**Bacteroides thetaiotaomicron BT_2229 (Thioredoxin)**

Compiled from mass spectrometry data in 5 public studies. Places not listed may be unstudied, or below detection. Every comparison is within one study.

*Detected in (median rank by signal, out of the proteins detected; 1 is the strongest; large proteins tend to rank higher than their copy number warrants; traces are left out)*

cultured cells (Bacteroides thetaiotaomicron with Agathobacter rectalis) [no. 58 of 2000 (1 study)]
cultured cells [no. 140 of 1900 (4 studies, 62 to 290)]

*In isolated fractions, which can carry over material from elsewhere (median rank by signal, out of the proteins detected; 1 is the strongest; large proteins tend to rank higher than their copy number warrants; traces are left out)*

cultured cells, membranes [no. 900 of 3200 (1 study)]

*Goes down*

Bacteroides thetaiotaomicron VPI-5482 cultures in minimal medium | egg-white protein vs glucose as sole carbon source | 1.9× (n=3)
Bacteroides thetaiotaomicron VPI-5482 cultures in minimal medium | mucin vs glucose as sole carbon source | 2.1× (n=3)
Bacteroides thetaiotaomicron VPI-5482 cultures in minimal medium | soy protein vs glucose as sole carbon source | 2× (n=3)